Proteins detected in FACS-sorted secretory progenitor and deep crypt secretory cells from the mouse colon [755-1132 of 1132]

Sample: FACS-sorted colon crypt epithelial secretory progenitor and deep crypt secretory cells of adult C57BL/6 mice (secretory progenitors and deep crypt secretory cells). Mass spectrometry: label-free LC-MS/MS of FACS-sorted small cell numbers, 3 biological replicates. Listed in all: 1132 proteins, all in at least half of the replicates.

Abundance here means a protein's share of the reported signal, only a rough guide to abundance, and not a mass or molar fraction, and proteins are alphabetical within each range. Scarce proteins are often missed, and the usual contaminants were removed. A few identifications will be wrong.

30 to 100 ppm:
Aacs, Acetoacetyl-CoA synthetase
Abcc3, ATP-binding cassette sub-family C member 3
Abce1, ATP-binding cassette sub-family E member 1
Acad9, Complex I assembly factor ACAD9, mitochondrial
Acat2, Acetyl-CoA acetyltransferase, cytosolic
Acbd3, Golgi resident protein GCP60
Acot8, Acyl-coenzyme A thioesterase 8
Acox1, Peroxisomal acyl-coenzyme A oxidase 1
Actl6a, Actin-like protein 6A
Actr1a, Alpha-centractin
Adsl, Adenylosuccinate lyase
Afdn, Afadin
Ahcyl2, Putative adenosylhomocysteinase 3
Akr1b8, Aldose reductase-related protein 2
Akr7a2, Aflatoxin B1 aldehyde reductase member 2
Aldh16a1, Aldehyde dehydrogenase family 16 member A1
Aldh1l1, Cytosolic 10-formyltetrahydrofolate dehydrogenase
Aldh6a1, Methylmalonate-semialdehyde/malonate-semialdehyde dehydrogenase [acylating], mitochondrial
Aldob, Fructose-bisphosphate aldolase B
Anp32b, Acidic leucine-rich nuclear phosphoprotein 32 family member B
Anxa3, Annexin A3
Ap1b1, AP-1 complex subunit beta-1
Ap1m2, AP-1 complex subunit mu-2
Appl2, DCC-interacting protein 13-beta
Arglu1, Arginine and glutamate-rich protein 1
Arpc1b, Actin-related protein 2/3 complex subunit 1B
Arpc3, Actin-related protein 2/3 complex subunit 3
Arpc5, Actin-related protein 2/3 complex subunit 5
Asph, Aspartyl/asparaginyl beta-hydroxylase
ATAD3_MOUSE, ATPase family AAA domain-containing protein 3
Atox1, Copper transport protein ATOX1
Atxn2l, Ataxin-2-like protein
Avil, Advillin
B3gnt3, N-acetyllactosaminide beta-1,3-N-acetylglucosaminyltransferase 3
Bax, Apoptosis regulator BAX
Bclaf1, Bcl-2-associated transcription factor 1
Blvra, Biliverdin reductase A
Blvrb, Flavin reductase (NADPH)
Bphl, Serine hydrolase BPHL
Cad, Multifunctional protein CAD
Calu, Calumenin
Camk2d, Calcium/calmodulin-dependent protein kinase type II subunit delta
Cand1, Cullin-associated NEDD8-dissociated protein 1
Cant1, Soluble calcium-activated nucleotidase 1
Capn1, Calpain-1 catalytic subunit
Capzb, F-actin-capping protein subunit beta
Carhsp1, Calcium-regulated heat stable protein 1
Casp1, Caspase-1
Cbx1, Chromobox protein homolog 1
Cdc37, Hsp90 co-chaperone Cdc37
Cdc5l, Cell division cycle 5-like protein
Cenpv, Centromere protein V
Chd4, Chromodomain-helicase-DNA-binding protein 4
Chga, Chromogranin-A
Chordc1, Cysteine and histidine-rich domain-containing protein 1
Chtop, Chromatin target of PRMT1 protein
Cisd1, CDGSH iron-sulfur domain-containing protein 1
Clint1, Clathrin interactor 1
Clpp, ATP-dependent Clp protease proteolytic subunit, mitochondrial
Clta, Clathrin light chain A
Cltb, Clathrin light chain B
Cluh, Clustered mitochondria protein homolog
Cnn1, Calponin-1
Coq9, Ubiquinone biosynthesis protein COQ9, mitochondrial
Coro1c, Coronin-1C
Cotl1, Coactosin-like protein
Cpd, Carboxypeptidase D
Cpq, Carboxypeptidase Q
Cryl1, Lambda-crystallin homolog
Csde1, Cold shock domain-containing protein E1
Cstf2, Cleavage stimulation factor subunit 2
Cth, Cystathionine gamma-lyase
Ctsd, Cathepsin D
Dap, Death-associated protein 1
Dclk1, Serine/threonine-protein kinase DCLK1
Dcps, m7GpppX diphosphatase
Dctn1, Dynactin subunit 1
Dctn2, Dynactin subunit 2
Ddx6, Probable ATP-dependent RNA helicase DDX6
Dek, Protein DEK
Dnajb11, DnaJ homolog subfamily B member 11
Dnm1l, Dynamin-1-like protein
Dnm2, Dynamin-2
Dynlrb1, Dynein light chain roadblock-type 1
Eef1b, Elongation factor 1-beta
Ehhadh, Peroxisomal bifunctional enzyme
Eif1ax/Eif1a, Eukaryotic translation initiation factor 1A, X-chromosomal
Eif3e, Eukaryotic translation initiation factor 3 subunit E
Eif3f, Eukaryotic translation initiation factor 3 subunit F
Eif3h, Eukaryotic translation initiation factor 3 subunit H
Eif4a2, Eukaryotic initiation factor 4A-II
Eif5b, Eukaryotic translation initiation factor 5B
Epb41l2, Band 4.1-like protein 2
Etf1, Eukaryotic peptide chain release factor subunit 1
Ewsr1, RNA-binding protein EWS
Fahd1, Oxaloacetate tautomerase FAHD1, mitochondrial
Fam114a1, Protein Noxp20
Fam162a, Protein FAM162A
Farsa, Phenylalanine--tRNA ligase alpha subunit
Farsb, Phenylalanine--tRNA ligase beta subunit
Ftl1, Ferritin light chain 1
FYB_MOUSE, FYN-binding protein
Gadd45gip1, Large ribosomal subunit protein mL64
Galnt12, Polypeptide N-acetylgalactosaminyltransferase 12
Galnt4, Polypeptide N-acetylgalactosaminyltransferase 4
Gart, Trifunctional purine biosynthetic protein adenosine-3
Gfm1, Elongation factor G, mitochondrial
Glb1, Beta-galactosidase
Glo1, Lactoylglutathione lyase
Glul, Glutamine synthetase
Gmppa, Mannose-1-phosphate guanylyltransferase regulatory subunit alpha
Gmps, GMP synthase [glutamine-hydrolyzing]
Gna11, Guanine nucleotide-binding protein subunit alpha-11
Golga2, Golgin subfamily A member 2
Golga5, Golgin subfamily A member 5
Golim4, Golgi integral membrane protein 4
Golph3l, Golgi phosphoprotein 3-like
Got1, Aspartate aminotransferase, cytoplasmic
Gpd1l, Glycerol-3-phosphate dehydrogenase 1-like protein
Gpd2, Glycerol-3-phosphate dehydrogenase, mitochondrial
Gsta4, Glutathione S-transferase A4
Gstt3, Glutathione S-transferase theta-3
Guk1, Guanylate kinase
H2-D1, H-2 class I histocompatibility antigen, D-B alpha chain
Hdac1, Histone deacetylase 1
Hdgf, Hepatoma-derived growth factor
Hdhd2, Haloacid dehalogenase-like hydrolase domain-containing protein 2
Hexb, Beta-hexosaminidase subunit beta
Hid1, Protein HID1
Hmgn5, High mobility group nucleosome-binding domain-containing protein 5
Hnrnpul2, Heterogeneous nuclear ribonucleoprotein U-like protein 2
Hp1bp3, Heterochromatin protein 1-binding protein 3
Hsd17b2, Estradiol 17-beta-dehydrogenase 2
Hsd17b8, (3R)-3-hydroxyacyl-CoA dehydrogenase
Hspa1a/Hspa1b, Heat shock 70 kDa protein 1A
Hsph1, Heat shock protein 105 kDa
Iars1, Isoleucine--tRNA ligase, cytoplasmic
Idh3g, Isocitrate dehydrogenase [NAD] subunit gamma 1, mitochondrial
Ilf2, Interleukin enhancer-binding factor 2
Ilf3, Interleukin enhancer-binding factor 3
Impa1, Inositol monophosphatase 1
Isyna1, Inositol-3-phosphate synthase 1
Itga2, Integrin alpha-2
Itpa, Inosine triphosphate pyrophosphatase
Jpt2, Jupiter microtubule associated homolog 2
Khdrbs1, KH domain-containing, RNA-binding, signal transduction-associated protein 1
Kpna2, Importin subunit alpha-1
Lin7c/Lin7a, Protein lin-7 homolog C
Lman2, Vesicular integral-membrane protein VIP36
Lpp, Lipoma-preferred partner homolog
Lsm8, U6 snRNA-associated Sm-like protein LSm8
Lsr, Lipolysis-stimulated lipoprotein receptor
Luc7l2, Putative RNA-binding protein Luc7-like 2
Magohb/Magoh, Protein mago nashi homolog 2
Map2k1, Dual specificity mitogen-activated protein kinase kinase 1
Map7, Ensconsin
Marcksl1, MARCKS-related protein
Mccc1, Methylcrotonoyl-CoA carboxylase subunit alpha, mitochondrial
Mccc2, Methylcrotonoyl-CoA carboxylase beta chain, mitochondrial
Mcm2, DNA replication licensing factor MCM2
Mcm4, DNA replication licensing factor MCM4
Mcm6, DNA replication licensing factor MCM6
Mdp1, Magnesium-dependent phosphatase 1
Mrpl11, Large ribosomal subunit protein uL11m
Mrps27, Small ribosomal subunit protein mS27
Mrps5, Small ribosomal subunit protein uS5m
Msra, Mitochondrial peptide methionine sulfoxide reductase
Mta2, Metastasis-associated protein MTA2
Mtarc2, Mitochondrial amidoxime reducing component 2
Mtpn, Myotrophin
Mybbp1a, Myb-binding protein 1A
Myo18a, Unconventional myosin-XVIIIa
Myo1b, Unconventional myosin-Ib
Napa, Alpha-soluble NSF attachment protein
Nasp, Nuclear autoantigenic sperm protein
Ndufa12, NADH dehydrogenase [ubiquinone] 1 alpha subcomplex subunit 12
Ndufb5, NADH dehydrogenase [ubiquinone] 1 beta subcomplex subunit 5, mitochondrial
Ndufb9, NADH dehydrogenase [ubiquinone] 1 beta subcomplex subunit 9
Ndufs2, NADH dehydrogenase [ubiquinone] iron-sulfur protein 2, mitochondrial
Ndufv3, NADH dehydrogenase [ubiquinone] flavoprotein 3, mitochondrial
Nfs1, Cysteine desulfurase
Nfu1, NFU1 iron-sulfur cluster scaffold homolog, mitochondrial
Nipsnap2, Protein NipSnap homolog 2
Npepps, Puromycin-sensitive aminopeptidase
Nras/Hras, GTPase NRas
Nsf, Vesicle-fusing ATPase
Nsun2, RNA cytosine C(5)-methyltransferase NSUN2
Nucks1, Nuclear ubiquitous casein and cyclin-dependent kinase substrate 1
Nudc, Nuclear migration protein nudC
Ociad1, OCIA domain-containing protein 1
Ola1, Obg-like ATPase 1
Otc, Ornithine transcarbamylase, mitochondrial
PAIRB_MOUSE, Plasminogen activator inhibitor 1 RNA-binding protein
Papss1, Bifunctional 3'-phosphoadenosine 5'-phosphosulfate synthase 1
Pck2, Phosphoenolpyruvate carboxykinase [GTP], mitochondrial
Pdap1, 28 kDa heat- and acid-stable phosphoprotein
Pdcd4, Programmed cell death protein 4
Pdlim3, PDZ and LIM domain protein 3
Pdlim5, PDZ and LIM domain protein 5
Pgm1, Phosphoglucomutase-1
Pitrm1, Presequence protease, mitochondrial
Plcb3, 1-phosphatidylinositol 4,5-bisphosphate phosphodiesterase beta-3
Plekha6, Pleckstrin homology domain-containing family A member 6
Pmpca, Mitochondrial-processing peptidase subunit alpha
Pof1b, Protein POF1B
Poldip3, Polymerase delta-interacting protein 3
Por, NADPH--cytochrome P450 reductase
Ppa2, Inorganic pyrophosphatase 2, mitochondrial
Ppp1ca, Serine/threonine-protein phosphatase PP1-alpha catalytic subunit
Ppp1cb, Serine/threonine-protein phosphatase PP1-beta catalytic subunit
Prkar2a, cAMP-dependent protein kinase type II-alpha regulatory subunit
Prpf40a, Pre-mRNA-processing factor 40 homolog A
Prpsap1, Phosphoribosyl pyrophosphate synthase-associated protein 1
Prrc2a, Protein PRRC2A
Psmb10, Proteasome subunit beta type-10
Psmb2, Proteasome subunit beta type-2
Psmb3, Proteasome subunit beta type-3
Psmc5, 26S proteasome regulatory subunit 8
Psmd1, 26S proteasome non-ATPase regulatory subunit 1
Psme1, Proteasome activator complex subunit 1
Psme2, Proteasome activator complex subunit 2
Pspc1, Paraspeckle component 1
Ptbp3, Polypyrimidine tract-binding protein 3
Ptpn6, Tyrosine-protein phosphatase non-receptor type 6
Ptrh2, Peptidyl-tRNA hydrolase 2, mitochondrial
Puf60, Poly(U)-binding-splicing factor PUF60
Pura, Transcriptional activator protein Pur-alpha
Purb, Transcriptional regulator protein Pur-beta
Pycr2, Pyrroline-5-carboxylate reductase 2
Pygl, Glycogen phosphorylase, liver form
Rab18, Ras-related protein Rab-18
Rab25, Ras-related protein Rab-25
Rab5c, Ras-related protein Rab-5C
Rabac1, Prenylated Rab acceptor protein 1
Rad23b, UV excision repair protein RAD23 homolog B
Ralb, Ras-related protein Ral-B
Ranbp1, Ran-specific GTPase-activating protein
Ranbp2, E3 SUMO-protein ligase RanBP2
Rangap1, Ran GTPase-activating protein 1
Rars1, Arginine--tRNA ligase, cytoplasmic
Rbm25, RNA-binding protein 25
Rcc1, Regulator of chromosome condensation
Rcc2, Protein RCC2
Rnpep, Aminopeptidase B
Rpl23, Large ribosomal subunit protein uL14
Rpl32, Large ribosomal subunit protein eL32
Rprd1b, Regulation of nuclear pre-mRNA domain-containing protein 1B
Rps27l, Small ribosomal subunit protein eS27-like
Rsl1d1, Ribosomal L1 domain-containing protein 1
Rtn4, Reticulon-4
Ruvbl1, RuvB-like 1
Sae1, SUMO-activating enzyme subunit 1
Sart1, U4/U6.U5 tri-snRNP-associated protein 1
Scfd1, Sec1 family domain-containing protein 1
Sdf2l1, Stromal cell-derived factor 2-like protein 1
Sec22b, Vesicle-trafficking protein SEC22b
Septin11, Septin-11
Septin2, Septin-2
Septin9, Septin-9
Serpinc1, Antithrombin-III
Sf3b4, Splicing factor 3B subunit 4
Sf3b5, Splicing factor 3B subunit 5
Sfxn1, Sideroflexin-1
Slc25a10, Mitochondrial dicarboxylate carrier
Slc25a24, Mitochondrial adenyl nucleotide antiporter SLC25A24
Slc39a7, Zinc transporter SLC39A7
Slc4a7, Sodium bicarbonate cotransporter 3
Smarca5, SWI/SNF-related matrix-associated actin-dependent regulator of chromatin subfamily A member 5
Smc3, Structural maintenance of chromosomes protein 3
Snrnp200, U5 small nuclear ribonucleoprotein 200 kDa helicase
Snrnp40, U5 small nuclear ribonucleoprotein 40 kDa protein
Snrnp70, U1 small nuclear ribonucleoprotein 70 kDa
Snrpa, U1 small nuclear ribonucleoprotein A
Snrpg, Small nuclear ribonucleoprotein G
Snw1, SNW domain-containing protein 1
Snx5, Sorting nexin-5
Sod2, Superoxide dismutase [Mn], mitochondrial
Spcs2, Signal peptidase complex subunit 2
Srrt, Serrate RNA effector molecule homolog
Srsf5, Serine/arginine-rich splicing factor 5
Ssrp1, FACT complex subunit SSRP1
St13, Hsc70-interacting protein
Stim1, Stromal interaction molecule 1
Sult1c2, Sulfotransferase 1C2
Sult1d1, Sulfotransferase 1 family member D1
Sumo1, Small ubiquitin-related modifier 1
Suox, Sulfite oxidase, mitochondrial
Supt16h, FACT complex subunit SPT16
SYHC_MOUSE, Histidine--tRNA ligase, cytoplasmic
Tes, Testin
Tfam, Transcription factor A, mitochondrial
Timm50, Mitochondrial import inner membrane translocase subunit TIM50
Timm8a1, Mitochondrial import inner membrane translocase subunit Tim8 A
Tm9sf2, Transmembrane 9 superfamily member 2
Tmsb4x, Thymosin beta-4
Tomm40, Mitochondrial import receptor subunit TOM40 homolog
Tomm70, Mitochondrial import receptor subunit TOM70
Top1, DNA topoisomerase 1
Tpd52, Tumor protein D52
Tpm1, Tropomyosin alpha-1 chain
Txndc12, Thioredoxin domain-containing protein 12
U2af2, Splicing factor U2AF 65 kDa subunit
Ubap2l, Ubiquitin-associated protein 2-like
Ube2k, Ubiquitin-conjugating enzyme E2 K
Ube2l3, Ubiquitin-conjugating enzyme E2 L3
Ubtf, Nucleolar transcription factor 1
Ufc1, Ubiquitin-fold modifier-conjugating enzyme 1
Ufm1, Ubiquitin-fold modifier 1
Upf1, Regulator of nonsense transcripts 1
Usp14, Ubiquitin carboxyl-terminal hydrolase 14
Usp5, Ubiquitin carboxyl-terminal hydrolase 5
Vasp, Vasodilator-stimulated phosphoprotein
Vps35, Vacuolar protein sorting-associated protein 35
Vwa8, von Willebrand factor A domain-containing protein 8
Wdr5, WD repeat-containing protein 5
Xpo1, Exportin-1
Xrn2, 5'-3' exoribonuclease 2
Yars1, Tyrosine--tRNA ligase, cytoplasmic
Zc3h18, Zinc finger CCCH domain-containing protein 18
Znf207, BUB3-interacting and GLEBS motif-containing protein ZNF207

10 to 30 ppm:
Acot13, Acyl-coenzyme A thioesterase 13
Acot2, Acyl-coenzyme A thioesterase 2, mitochondrial
Acp6, Lysophosphatidic acid phosphatase type 6
Acsf3, Malonate--CoA ligase ACSF3, mitochondrial
Anp32e, Acidic leucine-rich nuclear phosphoprotein 32 family member E
Anxa13, Annexin A13
Anxa6, Annexin A6
Asah1, Acid ceramidase
Atp6v1g1, V-type proton ATPase subunit G 1
Bcat2, Branched-chain-amino-acid aminotransferase, mitochondrial
Ckb, Creatine kinase B-type
Cox20, Cytochrome c oxidase assembly protein COX20, mitochondrial
Crnkl1, Crooked neck-like protein 1
Dad1, Dolichyl-diphosphooligosaccharide--protein glycosyltransferase subunit DAD1
Dync1li2, Cytoplasmic dynein 1 light intermediate chain 2
Eci2, Enoyl-CoA delta isomerase 2
Elob, Elongin-B
Emc2, ER membrane protein complex subunit 2
Faf2, FAS-associated factor 2
Fam3b, Protein FAM3B
Fdxr, NADPH:adrenodoxin oxidoreductase, mitochondrial
Fut8, Alpha-(1,6)-fucosyltransferase
Gatad2a, Transcriptional repressor p66 alpha
Gcdh, Glutaryl-CoA dehydrogenase, mitochondrial
Gcnt3, Beta-1,3-galactosyl-O-glycosyl-glycoprotein beta-1,6-N-acetylglucosaminyltransferase 3
Gorasp2, Golgi reassembly-stacking protein 2
Grb2, Growth factor receptor-bound protein 2
Hip1r, Huntingtin-interacting protein 1-related protein
Igf2r, Cation-independent mannose-6-phosphate receptor
Isca2, Iron-sulfur cluster assembly 2 homolog, mitochondrial
Mal2, Protein MAL2
Mki67, Proliferation marker protein Ki-67
Mrpl28, Large ribosomal subunit protein bL28m
Mrps35, Small ribosomal subunit protein mS35
Ndufab1, Acyl carrier protein, mitochondrial
Ndufs7, NADH dehydrogenase [ubiquinone] iron-sulfur protein 7, mitochondrial
Nit2, Omega-amidase NIT2
Nudt21, Cleavage and polyadenylation specificity factor subunit 5
Pfdn1, Prefoldin subunit 1
Pfkp, ATP-dependent 6-phosphofructokinase, platelet type
Pgam5, Serine/threonine-protein phosphatase PGAM5, mitochondrial
Pkp1, Plakophilin-1
Ppil1, Peptidyl-prolyl cis-trans isomerase-like 1
Psip1, PC4 and SFRS1-interacting protein
Rala, Ras-related protein Ral-A
Rbm10, RNA-binding protein 10
Rhog, Rho-related GTP-binding protein RhoG
Sacm1l, Phosphatidylinositol-3-phosphatase SAC1
Sltm, SAFB-like transcription modulator
Smarcd2, SWI/SNF-related matrix-associated actin-dependent regulator of chromatin subfamily D member 2
Src/Lck/Fyn, Proto-oncogene tyrosine-protein kinase Src
Stx7, Syntaxin-7
Tor1aip2, Torsin-1A-interacting protein 2
Trp53i11, Tumor protein p53-inducible protein 11
UK114_MOUSE, Ribonuclease UK114
USMG5_MOUSE, Up-regulated during skeletal muscle growth protein 5
Vps29, Vacuolar protein sorting-associated protein 29
Znf326, DBIRD complex subunit ZNF326